# Serpinb13 (Serpin B13), Mus musculus

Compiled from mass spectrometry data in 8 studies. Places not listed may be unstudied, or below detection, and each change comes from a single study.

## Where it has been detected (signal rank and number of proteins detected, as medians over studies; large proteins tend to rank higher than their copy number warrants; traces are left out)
- cortical GFP-negative cells; #310 of 4700 (1 study)
- morula; #2100 of 3300 (1 study)
- paw skin; #3100 of 6900 (2 studies)
- microglia; #3200 of 6000 (1 study)

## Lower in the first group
- Usp30 knockout vs wild type, IL-2 maintained [in vitro activated cytotoxic T lymphocytes from mouse, maintained in IL-2]: 6.5x (n=4)

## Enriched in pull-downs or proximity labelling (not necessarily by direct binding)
- TurboID pull-down vs general negative control [TurboID streptavidin pull-downs from mouse embryonic fibroblast cells]: 2.8x (n=5)

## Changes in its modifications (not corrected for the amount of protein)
- S70 phosphorylation (Q8CDC0): HBSS starvation (1 h) vs fed DMEM, in ULK1-re-expressing cells [ULK1/ULK2 double knockout mouse embryonic fibroblasts]: 1.7x higher (n=5)